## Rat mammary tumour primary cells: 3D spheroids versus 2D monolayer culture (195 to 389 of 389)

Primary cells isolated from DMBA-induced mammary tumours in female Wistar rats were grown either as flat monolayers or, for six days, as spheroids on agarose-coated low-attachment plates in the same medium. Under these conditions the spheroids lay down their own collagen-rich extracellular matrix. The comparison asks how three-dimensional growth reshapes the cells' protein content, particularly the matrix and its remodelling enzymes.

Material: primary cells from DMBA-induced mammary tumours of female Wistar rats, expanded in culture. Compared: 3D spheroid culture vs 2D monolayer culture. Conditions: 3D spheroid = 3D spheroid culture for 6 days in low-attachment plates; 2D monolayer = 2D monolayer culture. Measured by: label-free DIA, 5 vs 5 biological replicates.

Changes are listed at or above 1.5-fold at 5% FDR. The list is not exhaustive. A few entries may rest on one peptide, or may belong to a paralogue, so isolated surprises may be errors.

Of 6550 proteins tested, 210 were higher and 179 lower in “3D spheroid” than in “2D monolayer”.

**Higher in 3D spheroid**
Symbol	Accession	Name	Fold change	Same direction in
Dchs1	D4ACX8	Protocadherin-16	2.3-fold	5/5
Sts	P15589	Steryl-sulfatase	2.3-fold	5/5
Tfrc	Q99376	Transferrin receptor protein 1	2.3-fold	5/5
Mmp14	Q10739	Matrix metalloproteinase-14	2.3-fold	5/5
Pml	A0A8I6AC37	PML nuclear body scaffold	2.2-fold	5/5
Plekhb2	A0A8I6AN59	Pleckstrin homology domain containing B2	2.2-fold	5/5
Slc48a1	B0BNL4	Heme transporter HRG1	2.2-fold	5/5
Dpp7	Q9EPB1	Dipeptidyl peptidase 2	2.2-fold	5/5
Pla2g15	Q675A5	Lysosomal phospholipase A and acyltransferase	2.2-fold	5/5
Lipe	P15304	Hormone-sensitive lipase	2.2-fold	5/5
Grem1	O35793	Gremlin-1	2.2-fold	5/5
Dcn	Q01129	Decorin	2.2-fold	5/5
Ugt1a7	Q64633	UDP-glucuronosyltransferase 1A7	2.2-fold	5/5
Numa1	F1LW91	Nuclear mitotic apparatus protein 1	2.2-fold	5/5
Mocs2	Q6AY59	Molybdopterin synthase catalytic subunit	2.2-fold	5/5
Nid1	P08460	Nidogen-1	2.1-fold	5/5
Gpc4	Q642B0	Glypican 4	2.1-fold	5/5
Gla	D3ZJF9	Alpha-galactosidase	2.1-fold	5/5
Hexb	Q6AXR4	Beta-hexosaminidase subunit beta	2.1-fold	5/5
Slc23a2	Q9WTW8	Solute carrier family 23 member 2	2-fold	5/5
Dusp22	A0A8I6AGY7	Dual specificity phosphatase 22	2-fold	5/5
Gm2a	A0A8I6A5G9	GM2 ganglioside activator	2-fold	5/5
ENSRNOG00000064540	Q00715	Histone H2B type 1	2-fold	5/5
Ireb2	Q62751	Iron-responsive element-binding protein 2	2-fold	5/5
Ctsl	P07154	Procathepsin L	2-fold	5/5
Acp2	P20611	Lysosomal acid phosphatase	2-fold	5/5
Glb1	D3ZUM4	Beta-galactosidase	2-fold	5/5
Enpep	P50123	Glutamyl aminopeptidase	2-fold	5/5
Gmcl1	Q5I287	Small nuclear ribonucleoprotein U4/U6.U5 subunit 27	2-fold	5/5
Slc4a2	P23347	Anion exchange protein 2	1.9-fold	5/5
Hexa	Q641X3	Beta-hexosaminidase subunit alpha	1.9-fold	5/5
Atp8a1	A0A8I5ZXX6	Phospholipid-transporting ATPase	1.9-fold	5/5
Snx18	D3ZZ38	Sorting nexin	1.9-fold	5/5
Synpo	Q9Z327	Synaptopodin	1.9-fold	5/5
Gbp2	Q63663	Guanylate-binding protein 2	1.9-fold	5/5
Cbx1	A0A8I5ZM96	Chromobox 1	1.9-fold	5/5
Gba	M0R3L8	Glucosylceramidase	1.9-fold	5/5
Nampt	Q80Z29	Nicotinamide phosphoribosyltransferase	1.9-fold	5/5
Fam118b	Q4QQT2	Protein FAM118B	1.9-fold	5/5
Manba	Q4FZV0	Beta-mannosidase	1.9-fold	5/5
Zfr	Q562A2	Zinc finger RNA-binding protein	1.9-fold	5/5
Psap	P10960	Prosaposin	1.8-fold	5/5
Itpr3	Q63269	Inositol 1,4,5-trisphosphate-gated calcium channel ITPR3	1.8-fold	5/5
Akap13	F1M3G7	A-kinase anchor protein 13	1.8-fold	5/5
Rnf149	D3ZI66	Ring finger protein 149	1.8-fold	5/5
Mfsd5	B1WC12	Molybdate-anion transporter	1.8-fold	5/5
Sacs	D4A1D3	Sacsin molecular chaperone	1.8-fold	5/5
Ppp1r9b	O35274	Neurabin-2	1.8-fold	5/5
Arsb	P50430	Arylsulfatase B	1.8-fold	5/5
Ddx39a	Q5U216	ATP-dependent RNA helicase DDX39A	1.8-fold	5/5
Stk11ip	A0A0G2K9H2	Serine/threonine-protein kinase 11-interacting protein	1.8-fold	5/5
Ada	Q920P6	Adenosine deaminase	1.8-fold	5/5
Ilvbl	D4ACG2	2-hydroxyacyl-CoA lyase 2	1.8-fold	5/5
Robo1	O55005	Roundabout homolog 1	1.8-fold	5/5
Spg21	Q5XIC4	Maspardin	1.8-fold	5/5
Cxxc1	F7EKZ5	CXXC-type zinc finger protein 1	1.8-fold	5/5
Angptl2	B2RYM1	Angiopoietin-like 2	1.8-fold	5/5
Mrgbp	G3V751	MRG domain binding protein	1.8-fold	5/5
Mxra8	Q5XI43	Matrix remodeling-associated protein 8	1.8-fold	5/5
Plaur	P49616	Urokinase plasminogen activator surface receptor	1.8-fold	5/5
Hk1	P05708	Hexokinase-1	1.8-fold	5/5
Son	F1MAQ7	SON DNA and RNA binding protein	1.8-fold	5/5
Abhd5	Q6QA69	1-acylglycerol-3-phosphate O-acyltransferase ABHD5	1.8-fold	5/5
Oaf	Q6AYE5	Out at first protein homolog	1.8-fold	5/5
Jun	P17325	Transcription factor Jun	1.8-fold	5/5
Npc1	G3V7K5	NPC intracellular cholesterol transporter 1	1.8-fold	5/5
Galns	Q32KJ6	N-acetylgalactosamine-6-sulfatase	1.8-fold	5/5
Atp11a	A0A8I5ZTL7	Phospholipid-transporting ATPase	1.7-fold	5/5
Eeig1	M0RAC2	Family with sequence similarity 102, member A	1.7-fold	5/5
Dgke	A0A096UWG9	Diacylglycerol kinase	1.7-fold	5/5
Nrg1	P43322	Pro-neuregulin-1, membrane-bound isoform	1.7-fold	2/2
Nup153	P49791	Nuclear pore complex protein Nup153	1.7-fold	5/5
Gfpt2	Q4KMC4	Glutamine--fructose-6-phosphate aminotransferase [isomerizing] 2	1.7-fold	5/5
Rasa3	Q9QYJ2	Ras GTPase-activating protein 3	1.7-fold	5/5
Hmmr	P97779	Hyaluronan-mediated motility receptor	1.7-fold	5/5
Hmox1	P06762	Heme oxygenase 1	1.7-fold	5/5
Ddx39b	Q63413	Spliceosome RNA helicase Ddx39b	1.7-fold	5/5
Ldaf1	Q6UK00	Lipid droplet assembly factor 1	1.7-fold	5/5
Pgpep1	Q76IC5	Pyroglutamyl-peptidase 1	1.7-fold	5/5
Herc1	A0A0G2JTT6	HECT and RLD domain containing E3 ubiquitin protein ligase family member 1	1.7-fold	5/5
Actn4	Q9QXQ0	Alpha-actinin-4	1.7-fold	5/5
Zmiz1	D4AE97	Zinc finger, MIZ-type containing 1	1.7-fold	5/5
Nol9	A0A8I5YBW7	Nucleolar protein 9	1.7-fold	5/5
Spns1	Q2YDU8	Protein spinster homolog 1	1.7-fold	5/5
Ednra	P26684	Endothelin-1 receptor	1.6-fold	5/5
Wdr18	Q499N3	WD repeat-containing protein 18	1.6-fold	5/5
Zfp428	D4A7Q6	Zinc finger protein 428	1.6-fold	5/5
Pcm1	G3V7E6	Pericentriolar material 1	1.6-fold	5/5
Hsd17b11	Q6AYS8	Estradiol 17-beta-dehydrogenase 11	1.6-fold	5/5
Chst12	Q498S0	Carbohydrate sulfotransferase	1.6-fold	5/5
Retsat	Q8VHE9	All-trans-retinol 13,14-reductase	1.6-fold	5/5
Jmy	M0R8J3	Junction mediating and regulatory protein, p53 cofactor	1.6-fold	5/5
Tmem106b	Q6AYA5	Transmembrane protein 106B	1.6-fold	5/5
Hnrnpc	G3V9R8	Heterogeneous nuclear ribonucleoprotein C	1.6-fold	5/5
Ptpre	B2GV87	Receptor-type tyrosine-protein phosphatase epsilon	1.6-fold	5/5
Epdr1	Q5XII0	Mammalian ependymin-related protein 1	1.6-fold	5/5
Plbd2	Q4QQW8	Putative phospholipase B-like 2	1.6-fold	5/5
Wdr43	G3V920	WD repeat domain 43	1.6-fold	5/5
Pygl	P09811	Glycogen phosphorylase, liver form	1.6-fold	5/5
Cpq	Q6IRK9	Carboxypeptidase Q	1.6-fold	5/5
Mki67	D4A0Y6	Marker of proliferation Ki-67	1.6-fold	5/5
Gemin7l1	F1M629	Gem (nuclear organelle) associated protein 7-like 1	1.6-fold	5/5
Rnase4	O55004	Ribonuclease 4	1.6-fold	5/5
Atp6v0d1	F7FFW7	ATPase H+ transporting V0 subunit D1	1.6-fold	5/5
Tp53bp1	F1M842	Tumor protein p53 binding protein 1	1.6-fold	5/5
Notch2	Q9QW30	Neurogenic locus notch homolog protein 2	1.5-fold	5/5
Las1l	A0A096MJM8	LAS1-like (S. cerevisiae)	1.5-fold	5/5
Nhlrc3	A0A8I5ZKD4	NHL repeat containing 3	1.5-fold	5/5
Rasal2	A0A8I6AI87	RAS protein activator like 2	1.5-fold	5/5
Rgl2	A0A0U1RS29	Ral guanine nucleotide dissociation stimulator-like 2	1.5-fold	5/5
Got2	P00507	Aspartate aminotransferase, mitochondrial	1.5-fold	5/5
Nt5dc1	B1WC66	5'-nucleotidase domain containing 1	1.5-fold	5/5
App	P08592	Amyloid-beta precursor protein	1.5-fold	5/5
Frk	Q62662	Tyrosine-protein kinase FRK	1.5-fold	5/5

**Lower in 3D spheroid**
Gene	Protein id	Protein	Fold change	Same direction in
Atp1b1	P07340	Sodium/potassium-transporting ATPase subunit beta-1	1.9-fold	5/5
Pin4	M0RCP9	Peptidyl-prolyl cis-trans isomerase	1.9-fold	5/5
Chmp2a	B2RZB5	Charged multivesicular body protein 2A	1.9-fold	5/5
Idi1	O35760	Isopentenyl-diphosphate Delta-isomerase 1	1.9-fold	5/5
Ebp	Q9JJ46	3-beta-hydroxysteroid-Delta(8),Delta(7)-isomerase	1.9-fold	5/5
Tm7sf2	Q5BK21	Transmembrane 7 superfamily member 2	1.9-fold	5/5
Ehd1	Q641Z6	EH domain-containing protein 1	1.9-fold	5/5
Cald1	Q62736	Non-muscle caldesmon	1.8-fold	5/5
Scrn1	Q6AY84	Secernin-1	1.8-fold	5/5
Mrrf	Q5RKI9	Ribosome-recycling factor, mitochondrial	1.8-fold	5/5
Aldh1l2	A0A8I5ZRH3	10-formyltetrahydrofolate dehydrogenase	1.8-fold	5/5
Dhcr7	Q9Z2Z8	7-dehydrocholesterol reductase	1.8-fold	5/5
Cav2	Q2IBC5	Caveolin-2	1.8-fold	5/5
Rin1	P97680	Ras and Rab interactor 1	1.8-fold	5/5
Slc31a1	Q9JK41	High affinity copper uptake protein 1	1.8-fold	5/5
F3	P42533	Tissue factor	1.8-fold	5/5
Ccn1	Q9ES72	CCN family member 1	1.8-fold	5/5
Elovl5	Q920L7	Very long chain fatty acid elongase 5	1.8-fold	5/5
Fam114a1	D4A5F0	Family with sequence similarity 114, member A1	1.8-fold	5/5
Fkbp11	G3V7V5	peptidylprolyl isomerase	1.8-fold	5/5
Slc12a2	E9PTX9	Solute carrier family 12 member 2	1.7-fold	5/5
Slc35c1	D3ZWW0	Solute carrier family 35 member C1	1.7-fold	5/5
Cars1	A0A8I5Y9V4	cysteine--tRNA ligase	1.7-fold	5/5
Mthfd2	D4A1Y5	methenyltetrahydrofolate cyclohydrolase	1.7-fold	5/5
Spc24	D4A1C5	Kinetochore protein Spc24	1.7-fold	5/5
Prepl	Q5HZA6	Prolyl endopeptidase-like	1.7-fold	5/5
Cltb	P08082	Clathrin light chain B	1.7-fold	5/5
Atg3	Q6AZ50	Ubiquitin-like-conjugating enzyme ATG3	1.7-fold	5/5
Cd47	P97829	Leukocyte surface antigen CD47	1.7-fold	5/5
Pfdn1	D3ZX38	Prefoldin subunit 1	1.7-fold	5/5
Fkbp9	Q66H94	Peptidyl-prolyl cis-trans isomerase FKBP9	1.7-fold	5/5
Lasp1	Q99MZ8	LIM and SH3 domain protein 1	1.7-fold	5/5
Vamp2	P63045	Vesicle-associated membrane protein 2	1.7-fold	5/5
Mxra7	M0RA39	Matrix remodeling associated 7	1.7-fold	5/5
S100a10	P05943	Protein S100-A10	1.7-fold	5/5
Larp6	D3ZCR5	La ribonucleoprotein 6, translational regulator	1.6-fold	5/5
Tpd52	A0A0G2K865	Tumor protein D52	1.6-fold	5/5
Tent5a	D3ZH34	polynucleotide adenylyltransferase	1.6-fold	4/4
Mrfap1	Q5M820	MORF4 family-associated protein 1	1.6-fold	5/5
Mvk	P17256	Mevalonate kinase	1.6-fold	5/5
Ptprg	F1LP13	protein-tyrosine-phosphatase	1.6-fold	5/5
Cd48	P10252	CD48 antigen	1.6-fold	5/5
Srsf2	Q6PDU1	Serine/arginine-rich splicing factor 2	1.6-fold	5/5
Tagln2	Q5XFX0	Transgelin-2	1.6-fold	5/5
Hypk	A0A8I6A9K9	Huntingtin interacting protein K	1.6-fold	5/5
Cnn3	P37397	Calponin-3	1.6-fold	5/5
Fhl2	O35115	Four and a half LIM domains protein 2	1.6-fold	5/5
Grk6/Grk4	P97711	G protein-coupled receptor kinase 6	1.6-fold	5/5
Selenbp1	Q8VIF7	Methanethiol oxidase	1.6-fold	5/5
Cyb5r3	P20070	NADH-cytochrome b5 reductase 3	1.6-fold	5/5
Aldh9a1	Q9JLJ3	4-trimethylaminobutyraldehyde dehydrogenase	1.6-fold	5/5
Tmem259	F1LPC5	Transmembrane protein 259	1.6-fold	5/5
Zyx	D4A7U1	Zyxin	1.6-fold	5/5
Pacsin3	G3V9N7	Protein kinase C and casein kinase substrate in neurons 3	1.6-fold	5/5
LOC687679	B5DEP7	Small nuclear ribonucleoprotein G	1.6-fold	5/5
Sqor	B0BMT9	Sulfide quinone oxidoreductase	1.6-fold	5/5
Ahnak	A0A0G2JUA5	AHNAK nucleoprotein	1.6-fold	5/5
Ptgfrn	Q62786	Prostaglandin F2 receptor negative regulator	1.6-fold	5/5
Ctnna1	Q5U302	Catenin alpha 1	1.6-fold	5/5
Msmo1	O35532	Methylsterol monooxygenase 1	1.6-fold	5/5
Tecr	Q64232	Very-long-chain enoyl-CoA reductase	1.6-fold	5/5
Rps15	P62845	Small ribosomal subunit protein uS19	1.6-fold	5/5
Tpd52l2	Q6PCT3	Tumor protein D54	1.6-fold	5/5
Bax	Q63690	Apoptosis regulator BAX	1.6-fold	5/5
Dok1	Q4QQV2	Docking protein 1	1.6-fold	5/5
Rbms2	A0A0G2JYJ7	RNA binding motif, single stranded interacting protein 2	1.5-fold	5/5
Bnip1	Q8VHI8	Vesicle transport protein SEC20	1.5-fold	5/5
Emd	Q63190	Emerin	1.5-fold	5/5
Cnih4	D3ZTY0	Cornichon family AMPA receptor auxiliary protein 4	1.5-fold	5/5
Aida	A0A8I6G8N1	Axin interactor, dorsalization associated	1.5-fold	5/5
Baiap2l1	Q3KR97	BAR/IMD domain-containing adapter protein 2-like 1	1.5-fold	5/5
Epn2	Q9Z1Z3	Epsin-2	1.5-fold	5/5
Pnp	P85973	Purine nucleoside phosphorylase	1.5-fold	5/5
Pex3	Q9JJK4	Peroxisomal biogenesis factor 3	1.5-fold	5/5
Rock2	Q62868	Rho-associated protein kinase 2	1.5-fold	5/5
Vamp3	P63025	Vesicle-associated membrane protein 3	1.5-fold	5/5
Rsrc2	Q5PQR4	Arginine/serine-rich coiled-coil protein 2	1.5-fold	5/5
Rras	D3Z8L7	Ras-related protein R-Ras	1.5-fold	5/5
Sra1	Q6QGW5	Steroid receptor RNA activator 1	1.5-fold	5/5
Meis2	D4A2T5	Meis homeobox 2	1.5-fold	5/5
Wfs1	E9PT53	Wolframin ER transmembrane glycoprotein	1.5-fold	5/5